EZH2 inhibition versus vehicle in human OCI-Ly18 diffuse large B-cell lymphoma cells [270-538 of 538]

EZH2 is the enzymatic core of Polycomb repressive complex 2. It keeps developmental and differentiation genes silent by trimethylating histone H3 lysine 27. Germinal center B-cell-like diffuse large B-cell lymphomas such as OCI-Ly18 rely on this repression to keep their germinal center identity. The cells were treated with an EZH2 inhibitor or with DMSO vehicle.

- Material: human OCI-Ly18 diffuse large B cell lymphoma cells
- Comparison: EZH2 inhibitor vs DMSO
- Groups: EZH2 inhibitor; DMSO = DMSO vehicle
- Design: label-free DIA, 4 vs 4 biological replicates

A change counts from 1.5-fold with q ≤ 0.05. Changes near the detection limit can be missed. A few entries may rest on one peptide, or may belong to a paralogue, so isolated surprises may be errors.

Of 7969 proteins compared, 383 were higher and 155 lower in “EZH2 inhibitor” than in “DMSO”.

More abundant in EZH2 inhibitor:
gene	name	fold change	replicates agreeing	q
CA8	Carbonic anhydrase-related protein	2-fold	4/4	0.0003
RAI1	Retinoic acid-induced protein 1	2-fold	4/4	0.007
IL7R	Interleukin-7 receptor subunit alpha	2-fold	4/4	6e-05
FKBP11	Peptidyl-prolyl cis-trans isomerase FKBP11	2-fold	4/4	5e-05
SPINT2	Kunitz-type protease inhibitor 2	2-fold	4/4	0.0007
ARHGAP44	Rho GTPase-activating protein 44	1.9-fold	4/4	0.03
TNFRSF21	Tumor necrosis factor receptor superfamily member 21	1.9-fold	4/4	0.0003
NEIL2	Endonuclease 8-like 2	1.9-fold	4/4	0.006
MFSD14B	Hippocampus abundant transcript-like protein 1	1.9-fold	4/4	0.001
DTNB	Dystrobrevin beta	1.9-fold	4/4	0.01
SUSD6	Sushi domain-containing protein 6	1.9-fold	4/4	0.006
ABCD1	ATP-binding cassette sub-family D member 1	1.9-fold	4/4	0.008
HMGA2	High mobility group protein HMGI-C	1.9-fold	4/4	0.01
MPEG1	Macrophage-expressed gene 1 protein	1.9-fold	4/4	0.0002
SLC16A10	Monocarboxylate transporter 10	1.9-fold	4/4	0.002
PRPF40B	Pre-mRNA-processing factor 40 homolog B	1.9-fold	4/4	0.0003
HEBP1	Heme-binding protein 1	1.9-fold	4/4	9e-05
TPRN	Taperin	1.9-fold	4/4	0.01
SLC27A2	Long-chain fatty acid transport protein 2	1.9-fold	4/4	0.002
TATDN1	Deoxyribonuclease TATDN1	1.9-fold	4/4	0.009
ALDH2/ALDH1A1	Aldehyde dehydrogenase, mitochondrial	1.9-fold	4/4	0.001
DPYSL3	Dihydropyrimidinase-related protein 3	1.9-fold	4/4	0.03
FHL3	Four and a half LIM domains protein 3	1.9-fold	4/4	0.003
PACSIN3	Protein kinase C and casein kinase substrate in neurons protein 3	1.9-fold	4/4	0.0001
MEST	Mesoderm-specific transcript homolog protein	1.9-fold	4/4	0.001
NEU1	Sialidase-1	1.9-fold	4/4	0.009
CENPV	Centromere protein V	1.9-fold	4/4	0.0001
TPPP	Tubulin polymerization-promoting protein	1.8-fold	4/4	0.01
CECR2	Chromatin remodeling regulator CECR2	1.8-fold	4/4	0.01
PTGR2	Prostaglandin reductase 2	1.8-fold	4/4	0.02
SERPINB6/SERPINB8	Serpin B6	1.8-fold	4/4	0.0001
TPRG1L	Tumor protein p63-regulated gene 1-like protein	1.8-fold	4/4	0.004
BLNK	B-cell linker protein	1.8-fold	4/4	0.0002
LRP10	Low-density lipoprotein receptor-related protein 10	1.8-fold	4/4	0.0006
GLIPR2	Golgi-associated plant pathogenesis-related protein 1	1.8-fold	4/4	0.001
MCL1	Induced myeloid leukemia cell differentiation protein Mcl-1	1.8-fold	4/4	0.006
CIBAR1	CBY1-interacting BAR domain-containing protein 1	1.8-fold	4/4	0.02
TMEM115	Transmembrane protein 115	1.8-fold	4/4	0.02
H2BC18/H2BC9	Histone H2B type 2-F	1.8-fold	4/4	0.01
NDFIP1	NEDD4 family-interacting protein 1	1.8-fold	4/4	0.02
NLRX1	NLR family member X1	1.8-fold	4/4	0.02
BCAR1	Breast cancer anti-estrogen resistance protein 1	1.8-fold	4/4	0.04
ITGA6	Integrin alpha-6	1.8-fold	4/4	0.002
MACROH2A2	Core histone macro-H2A.2	1.8-fold	4/4	0.003
JAK1	Tyrosine-protein kinase JAK1	1.8-fold	4/4	0.0001
RAB11FIP5	Rab11 family-interacting protein 5	1.8-fold	4/4	0.01
LPCAT1	Lysophosphatidylcholine acyltransferase 1	1.8-fold	4/4	0.0008
CHDH	Choline dehydrogenase, mitochondrial	1.8-fold	4/4	0.006
CD46	Membrane cofactor protein	1.8-fold	4/4	0.0005
ADIPOR1	Adiponectin receptor protein 1	1.8-fold	4/4	0.03
GSDME	Gasdermin-E	1.8-fold	4/4	9e-05
CMBL	Carboxymethylenebutenolidase homolog	1.8-fold	4/4	0.001
PLD4	5'-3' exonuclease PLD4	1.8-fold	4/4	0.01
MYLK3	Myosin light chain kinase 3	1.8-fold	4/4	0.001
KIRREL1	Kin of IRRE-like protein 1	1.8-fold	4/4	0.004
RRAS2	Ras-related protein R-Ras2	1.8-fold	4/4	3e-05
TMEFF1	Tomoregulin-1	1.8-fold	4/4	0.04
MZT2B	Mitotic-spindle organizing protein 2B	1.8-fold	4/4	0.03
SNX29P2	Putative protein SNX29P2	1.8-fold	4/4	0.0001
MYO1B	Unconventional myosin-Ib	1.8-fold	4/4	0.005
IKZF2	Zinc finger protein Helios	1.7-fold	4/4	0.04
TAX1BP1	Tax1-binding protein 1	1.7-fold	4/4	3e-05
BMPR2	Bone morphogenetic protein receptor type-2	1.7-fold	4/4	0.004
NAA11	N-alpha-acetyltransferase 11	1.7-fold	4/4	0.01
DDHD2	Triacylglycerol hydrolase DDHD2	1.7-fold	4/4	0.007
PPFIA3	Liprin-alpha-3	1.7-fold	4/4	0.0009
NDRG2	Protein NDRG2	1.7-fold	4/4	0.0009
PITPNC1	Cytoplasmic phosphatidylinositol transfer protein 1	1.7-fold	4/4	0.006
SNX29/SNX29P2	Sorting nexin-29	1.7-fold	4/4	0.001
SDC1	Syndecan-1	1.7-fold	4/4	0.001
CRABP1	Cellular retinoic acid-binding protein 1	1.7-fold	4/4	0.0004
TRIM32	E3 ubiquitin-protein ligase TRIM32	1.7-fold	4/4	0.0008
TANC1	Protein TANC1	1.7-fold	4/4	0.04
HNRNPCL3/HNRNPCL1/HNRNPCL4	Heterogeneous nuclear ribonucleoprotein C-like 3	1.7-fold	4/4	0.004
SELENON	Selenoprotein N	1.7-fold	4/4	0.008
ALG3	Dol-P-Man:Man(5)GlcNAc(2)-PP-Dol alpha-1,3-mannosyltransferase	1.7-fold	4/4	0.04
ACY1	Aminoacylase-1	1.7-fold	4/4	8e-05
RTEL1	Regulator of telomere elongation helicase 1	1.7-fold	4/4	0.03
TMEM185B/TMEM185A	Transmembrane protein 185B	1.7-fold	4/4	0.0002
PRNP	Major prion protein	1.7-fold	4/4	0.006
SLC4A4	Electrogenic sodium bicarbonate cotransporter 1	1.7-fold	4/4	0.03
MTMR10	Myotubularin-related protein 10	1.7-fold	4/4	0.0007
SEC11C	Signal peptidase complex catalytic subunit SEC11C	1.7-fold	4/4	9e-05
CHCHD7	Coiled-coil-helix-coiled-coil-helix domain-containing protein 7	1.7-fold	4/4	0.03
KIT	Mast/stem cell growth factor receptor Kit	1.7-fold	4/4	0.001
CDIP1	Cell death-inducing p53-target protein 1	1.7-fold	4/4	0.0001
RAB37	Ras-related protein Rab-37	1.7-fold	4/4	0.01
NSG1	Neuronal vesicle trafficking-associated protein 1	1.7-fold	4/4	0.0006
UBE2E2	Ubiquitin-conjugating enzyme E2 E2	1.7-fold	4/4	0.02
FSD1	Fibronectin type III and SPRY domain-containing protein 1	1.7-fold	4/4	0.002
MFNG	Beta-1,3-N-acetylglucosaminyltransferase manic fringe	1.7-fold	4/4	0.002
CDPF1	Cysteine-rich DPF motif domain-containing protein 1	1.7-fold	4/4	0.02
CTDSP2	Carboxy-terminal domain RNA polymerase II polypeptide A small phosphatase 2	1.7-fold	4/4	0.01
EHD4	EH domain-containing protein 4	1.7-fold	4/4	0.0003
RAB3D	Ras-related protein Rab-3D	1.7-fold	4/4	0.01
H4C7	Histone H4-like protein type G	1.7-fold	4/4	0.02
GNA11	Guanine nucleotide-binding protein subunit alpha-11	1.7-fold	4/4	0.0007
TMCC3	Transmembrane and coiled-coil domain protein 3	1.7-fold	4/4	0.01
CYBRD1	Plasma membrane ascorbate-dependent reductase CYBRD1	1.7-fold	4/4	0.005
CIB1	Calcium and integrin-binding protein 1	1.7-fold	4/4	0.03
SPIB	Transcription factor Spi-B	1.7-fold	4/4	0.005
PPM1H	Protein phosphatase 1H	1.7-fold	4/4	0.0008
RELT	Tumor necrosis factor receptor superfamily member 19L	1.7-fold	4/4	0.001
PTPN6	Tyrosine-protein phosphatase non-receptor type 6	1.7-fold	4/4	0.002
GSTM4/GSTM5/GSTM1	Glutathione S-transferase Mu 4	1.7-fold	4/4	0.0008
SQSTM1	Sequestosome-1	1.7-fold	4/4	0.0005
EFNB1	Ephrin-B1	1.7-fold	4/4	0.003
SLC27A1	Long-chain fatty acid transport protein 1	1.7-fold	4/4	0.02
UBE2E1	Ubiquitin-conjugating enzyme E2 E1	1.7-fold	4/4	0.008
SLC39A3	Zinc transporter ZIP3	1.7-fold	4/4	0.002
CD59	CD59 glycoprotein	1.7-fold	4/4	0.001
SGCE	Epsilon-sarcoglycan	1.7-fold	4/4	0.01
KDM4B	Lysine-specific demethylase 4B	1.6-fold	4/4	0.004
SMIM20	Small integral membrane protein 20	1.6-fold	4/4	0.008
SH3GL2	Endophilin-A1	1.6-fold	4/4	0.05
SIL1	Nucleotide exchange factor SIL1	1.6-fold	4/4	0.002
CD72	B-cell differentiation antigen CD72	1.6-fold	4/4	0.0004
SPECC1	Cytospin-B	1.6-fold	4/4	0.0002
GJC1	Gap junction gamma-1 protein	1.6-fold	4/4	0.004
SPATA20	Spermatogenesis-associated protein 20	1.6-fold	4/4	0.03
ARMC9	LisH domain-containing protein ARMC9	1.6-fold	4/4	0.008
MB21D2	Nucleotidyltransferase MB21D2	1.6-fold	4/4	0.01
LSM11	U7 snRNA-associated Sm-like protein LSm11	1.6-fold	4/4	0.02
CLCN4	H(+)/Cl(-) exchange transporter 4	1.6-fold	4/4	0.009
UGCG	Ceramide glucosyltransferase	1.6-fold	4/4	0.005
EMSY	BRCA2-interacting transcriptional repressor EMSY	1.6-fold	4/4	0.002
TBC1D4	TBC1 domain family member 4	1.6-fold	4/4	0.0002
CD81	CD81 antigen	1.6-fold	4/4	0.003
NRP2	Neuropilin-2	1.6-fold	4/4	0.005
MAFK	Transcription factor MafK	1.6-fold	4/4	0.02
F11R	Junctional adhesion molecule A	1.6-fold	4/4	0.0007
TGOLN2	Trans-Golgi network integral membrane protein 2	1.6-fold	4/4	0.002
JTB	Protein JTB	1.6-fold	4/4	0.03
PTPRF/PTPRD	Receptor-type tyrosine-protein phosphatase F	1.6-fold	4/4	0.0001
CHIC2	Cysteine-rich hydrophobic domain-containing protein 2	1.6-fold	4/4	0.0007
CPVL	Probable serine carboxypeptidase CPVL	1.6-fold	4/4	0.0001
USP43	Ubiquitin carboxyl-terminal hydrolase 43	1.6-fold	4/4	0.05
SLC30A1	Proton-coupled zinc antiporter SLC30A1	1.6-fold	4/4	0.005
CCDC134	Coiled-coil domain-containing protein 134	1.6-fold	4/4	0.0003
OXNAD1	Oxidoreductase NAD-binding domain-containing protein 1	1.6-fold	4/4	0.04
HVCN1	Voltage-gated hydrogen channel 1	1.6-fold	4/4	0.0009
IQGAP2	Ras GTPase-activating-like protein IQGAP2	1.6-fold	4/4	0.001
TCEA2	Transcription elongation factor A protein 2	1.6-fold	4/4	0.005
LGR4	Leucine-rich repeat-containing G-protein coupled receptor 4	1.6-fold	4/4	0.03
PKP4	Plakophilin-4	1.6-fold	4/4	0.006
LRRC8D	Volume-regulated anion channel subunit LRRC8D	1.6-fold	4/4	0.0005
TOM1	Target of Myb1 membrane trafficking protein	1.6-fold	4/4	0.005
B2M	Beta-2-microglobulin	1.6-fold	4/4	0.01
TXNDC5	Thioredoxin domain-containing protein 5	1.6-fold	4/4	0.0001
FTH1	Ferritin heavy chain	1.6-fold	4/4	0.0001
MTSS1	Protein MTSS 1	1.6-fold	4/4	0.02
C19orf12	Protein C19orf12	1.6-fold	4/4	0.04
SAPCD2	Suppressor APC domain-containing protein 2	1.6-fold	4/4	0.002
SNAPC2	snRNA-activating protein complex subunit 2	1.6-fold	4/4	0.008
CLYBL	Citramalyl-CoA lyase, mitochondrial	1.6-fold	4/4	0.02
SPIRE1	Protein spire homolog 1	1.6-fold	4/4	0.0008
PHC1	Polyhomeotic-like protein 1	1.6-fold	4/4	0.002
GRN	Progranulin	1.6-fold	4/4	0.0007
PXMP4	Peroxisomal membrane protein 4	1.6-fold	4/4	0.02
CHN1	N-chimaerin	1.6-fold	4/4	0.02
NPC2	NPC intracellular cholesterol transporter 2	1.6-fold	4/4	0.002
TBC1D2	TBC1 domain family member 2A	1.6-fold	4/4	0.04
CRTC3	CREB-regulated transcription coactivator 3	1.6-fold	4/4	0.004
ARHGAP26	Rho GTPase-activating protein 26	1.6-fold	4/4	0.04
ISG20L2	Interferon-stimulated 20 kDa exonuclease-like 2	1.6-fold	4/4	0.02
MYO1D	Unconventional myosin-Id	1.6-fold	4/4	0.0003
COQ4	Ubiquinone biosynthesis protein COQ4 homolog, mitochondrial	1.6-fold	4/4	0.005
LAPTM5	Lysosomal-associated transmembrane protein 5	1.6-fold	4/4	0.008
TNIP1	TNFAIP3-interacting protein 1	1.6-fold	4/4	0.002
KLHL6	Kelch-like protein 6	1.6-fold	4/4	0.02
CAPG	Macrophage-capping protein	1.6-fold	4/4	0.006
LMO7	LIM domain only protein 7	1.6-fold	4/4	0.0009
CNTN1	Contactin-1	1.6-fold	4/4	0.02
LGALSL	Galectin-related protein	1.6-fold	4/4	0.02
SPPL2B	Signal peptide peptidase-like 2B	1.6-fold	4/4	0.0005
IFT140	Intraflagellar transport protein 140 homolog	1.6-fold	4/4	0.004
COPRS	Coordinator of PRMT5 and differentiation stimulator	1.6-fold	4/4	0.04
GTDC1	tRNA-queuosine alpha-mannosyltransferase	1.6-fold	4/4	0.03
ARRDC3	Arrestin domain-containing protein 3	1.6-fold	4/4	0.04
CLMN	Calmin	1.6-fold	4/4	0.002
CYBA	Cytochrome b-245 light chain	1.6-fold	4/4	0.004
STXBP1	Syntaxin-binding protein 1	1.6-fold	4/4	0.0006
PTEN	Phosphatidylinositol 3,4,5-trisphosphate 3-phosphatase and dual-specificity protein phosphatase PTEN	1.6-fold	4/4	0.004
NUDT7	Peroxisomal coenzyme A diphosphatase NUDT7	1.6-fold	4/4	0.02
SERPINB9	Serpin B9	1.6-fold	4/4	5e-05
APP	Amyloid-beta precursor protein	1.6-fold	4/4	0.004
LDLRAP1	Low density lipoprotein receptor adapter protein 1	1.6-fold	4/4	0.01
LZTFL1	Leucine zipper transcription factor-like protein 1	1.6-fold	4/4	0.001
SH3PXD2B	SH3 and PX domain-containing protein 2B	1.6-fold	4/4	0.0006
PYCR1	Pyrroline-5-carboxylate reductase 1, mitochondrial	1.6-fold	4/4	0.0005
LDLR	Low-density lipoprotein receptor	1.6-fold	4/4	0.0001
TMEM59	Transmembrane protein 59	1.6-fold	4/4	0.001
RAB3C	Ras-related protein Rab-3C	1.6-fold	2/2	0.03
STX8	Syntaxin-8	1.6-fold	4/4	0.0003
ZFP36L1	mRNA decay activator protein ZFP36L1	1.6-fold	4/4	0.02
NLGN4X/NLGN2	Neuroligin-4, X-linked	1.6-fold	4/4	0.03
DUSP3	Dual specificity protein phosphatase 3	1.6-fold	4/4	0.002
HLA-B	HLA class I histocompatibility antigen, B alpha chain	1.6-fold	4/4	0.0008
WIPF2	WAS/WASL-interacting protein family member 2	1.6-fold	4/4	0.02
ATP1B1	Sodium/potassium-transporting ATPase subunit beta-1	1.6-fold	4/4	0.002
TSR3	18S rRNA aminocarboxypropyltransferase	1.6-fold	4/4	0.03
MTMR4	Phosphatidylinositol-3,5-bisphosphate 3-phosphatase MTMR4	1.5-fold	4/4	0.0002
DPCD	Protein DPCD	1.5-fold	4/4	0.008
PTGR3	Prostaglandin reductase 3	1.5-fold	4/4	0.005
SFMBT2	Scm-like with four MBT domains protein 2	1.5-fold	4/4	0.01
SPART	Spartin	1.5-fold	4/4	0.0007
GNAO1	Guanine nucleotide-binding protein G(o) subunit alpha	1.5-fold	4/4	0.002
RNF144B	E3 ubiquitin-protein ligase RNF144B	1.5-fold	4/4	0.002
STEAP3	Metalloreductase STEAP3	1.5-fold	4/4	0.009
CD83	CD83 antigen	1.5-fold	4/4	0.002
FBP1	Fructose-1,6-bisphosphatase 1	1.5-fold	4/4	0.006
PTTG1IP	Pituitary tumor-transforming gene 1 protein-interacting protein	1.5-fold	4/4	0.0009
SPINT1	Kunitz-type protease inhibitor 1	1.5-fold	4/4	0.006
DCXR	L-xylulose reductase	1.5-fold	4/4	5e-05
B3GNTL1	Queuosine-tRNA galactosyltransferase	1.5-fold	4/4	0.02
ZNF816/ZNF813/ZNF525/…	Zinc finger protein 816	1.5-fold	4/4	0.008
JOSD1	Josephin-1	1.5-fold	4/4	0.05
KHDRBS3	KH domain-containing, RNA-binding, signal transduction-associated protein 3	1.5-fold	4/4	0.0002
ZBTB21	Zinc finger and BTB domain-containing protein 21	1.5-fold	4/4	0.005
RREB1	Ras-responsive element-binding protein 1	1.5-fold	4/4	0.001
MFGE8	Lactadherin	1.5-fold	4/4	0.0003
MINK1	Misshapen-like kinase 1	1.5-fold	4/4	0.002
DDX11L8	Putative ATP-dependent DNA helicase DDX11-like protein 8	1.5-fold	4/4	0.01
NEDD4L	E3 ubiquitin-protein ligase NEDD4-like	1.5-fold	4/4	0.0003
HSPA13	Heat shock 70 kDa protein 13	1.5-fold	4/4	0.0003
GRK3	G protein-coupled receptor kinase 3	1.5-fold	4/4	0.006
OMA1	Metalloendopeptidase OMA1, mitochondrial	1.5-fold	4/4	0.01
CLIP1	CAP-Gly domain-containing linker protein 1	1.5-fold	4/4	0.003
DPYSL5	Dihydropyrimidinase-related protein 5	1.5-fold	4/4	0.0001
SPTBN2	Spectrin beta chain, non-erythrocytic 2	1.5-fold	4/4	0.0001
UGDH	UDP-glucose 6-dehydrogenase	1.5-fold	4/4	0.0001
DOT1L	Histone-lysine N-methyltransferase, H3 lysine-79 specific	1.5-fold	4/4	0.01
NAB2	NGFI-A-binding protein 2	1.5-fold	4/4	0.0008
CSF2RB	Cytokine receptor common subunit beta	1.5-fold	4/4	0.04
ITM2A	Integral membrane protein 2A	1.5-fold	4/4	0.009
MTLN	Mitoregulin	1.5-fold	4/4	0.03
IRF4	Interferon regulatory factor 4	1.5-fold	4/4	0.0004
KIAA0319L	Dyslexia-associated protein KIAA0319-like protein	1.5-fold	4/4	0.02

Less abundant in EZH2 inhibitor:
gene	protein name	fold change	replicates agreeing	q
SURF4	Surfeit locus protein 4	1.6-fold	4/4	0.003
CD22	B-cell receptor CD22	1.6-fold	4/4	5e-05
IFIH1	Interferon-induced helicase C domain-containing protein 1	1.6-fold	4/4	0.003
MYL3	Myosin light chain 3	1.6-fold	4/4	0.003
MRPS21	Small ribosomal subunit protein bS21m	1.6-fold	4/4	0.001
EBP	3-beta-hydroxysteroid-Delta(8),Delta(7)-isomerase	1.6-fold	4/4	0.02
PHF2/PHF8	Lysine-specific demethylase PHF2	1.5-fold	4/4	0.04
TCL1B	T-cell leukemia/lymphoma protein 1B	1.5-fold	4/4	0.003
ACYP2	Acylphosphatase-2	1.5-fold	4/4	0.003
TBC1D10C	Carabin	1.5-fold	4/4	0.05
PTPRA/PTPRE	Receptor-type tyrosine-protein phosphatase alpha	1.5-fold	4/4	0.002
MEA1	Male-enhanced antigen 1	1.5-fold	4/4	0.02
CELF1	CUGBP Elav-like family member 1	1.5-fold	4/4	0.002
UBA7	Ubiquitin-like modifier-activating enzyme 7	1.5-fold	4/4	0.0004
DNLZ	DNL-type zinc finger protein	1.5-fold	4/4	0.01
USP47	Ubiquitin carboxyl-terminal hydrolase 47	1.5-fold	4/4	0.007
CETN2	Centrin-2	1.5-fold	4/4	0.001
BCL6	B-cell lymphoma 6 protein	1.5-fold	4/4	0.002
RPS15	Small ribosomal subunit protein uS19	1.5-fold	4/4	0.002
NCAPG2	Condensin-2 complex subunit G2	1.5-fold	4/4	0.04
ARG1	Arginase-1	1.5-fold	3/3	0.02
ATM	Serine-protein kinase ATM	1.5-fold	4/4	5e-05
LPIN1	Phosphatidate phosphatase LPIN1	1.5-fold	4/4	0.01
PELO	Protein pelota homolog	1.5-fold	4/4	0.007
KATNA1/KATNAL1	Katanin p60 ATPase-containing subunit A1	1.5-fold	4/4	0.002
FAM78A	Protein FAM78A	1.5-fold	4/4	0.02
NEIL1	Endonuclease 8-like 1	1.5-fold	4/4	0.002
GTF2B	Transcription initiation factor IIB	1.5-fold	4/4	0.0002
BAZ2A	Bromodomain adjacent to zinc finger domain protein 2A	1.5-fold	4/4	0.0002
ZFPL1	Zinc finger protein-like 1	1.5-fold	4/4	0.01
PSMC1/PSMC5/PSMC4	26S proteasome regulatory subunit 4	1.5-fold	4/4	0.0001